# Mitochondrial Rho GTPase 2 (RHOT2) in Sus scrofa [Q864R5]

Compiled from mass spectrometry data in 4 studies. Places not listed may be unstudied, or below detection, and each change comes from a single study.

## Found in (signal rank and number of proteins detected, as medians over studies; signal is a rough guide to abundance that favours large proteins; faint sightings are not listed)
- pancreatic ductal organoids; rank 3200 of 8300 (1 study)
- granulosa cells; rank 2200 of 3100 (1 study)
- caudate nucleus; rank 3000 of 5100 (1 study)
- pancreas; rank 4000 of 6900 (1 study)